Plasmodium falciparum DEK-C domain-containing protein (PF3D7_1417700)

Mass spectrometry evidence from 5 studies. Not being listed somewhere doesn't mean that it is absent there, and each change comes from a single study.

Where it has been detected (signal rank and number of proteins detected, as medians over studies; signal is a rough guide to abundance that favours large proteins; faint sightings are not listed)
gametocytes; no. 1400 of 4300 (1 study)
cultured cells; no. 1700 of 3800 (2 studies, 1400 to 2000)
asexual blood stage (Plasmodium falciparum with Homo sapiens); no. 2600 of 5900 (1 study)
cultured cells (Plasmodium falciparum with Homo sapiens); no. 1800 of 2500 (1 study)

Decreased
DPL deletion vs wild type, day 12 — Plasmodium falciparum IGP2 gametocytes in cultured human red blood cells — 1.7-fold (n=4)

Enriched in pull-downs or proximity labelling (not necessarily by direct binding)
rapalog-induced miniTurbo recruitment to PfVAP vs no rapalog — streptavidin pull-downs from Plasmodium falciparum 3D7 blood-stage parasites expressing 2xFKBP-PfVAP and FRB-miniTurbo — 3.9-fold (n=3)